ARHGEF37, Rho guanine nucleotide exchange factor 37, Bos taurus

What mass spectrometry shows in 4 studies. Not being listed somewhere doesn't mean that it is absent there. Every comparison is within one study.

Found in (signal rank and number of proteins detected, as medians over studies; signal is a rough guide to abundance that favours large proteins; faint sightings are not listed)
  8-12 cell embryo; #590 of 1600 (1 study)
  4-6 cell embryo; #790 of 1600 (1 study)
  submandibular gland; #1900 of 3100 (1 study)
  kidney; #2700 of 5200 (1 study)
  arcuate nucleus; #3000 of 4300 (1 study)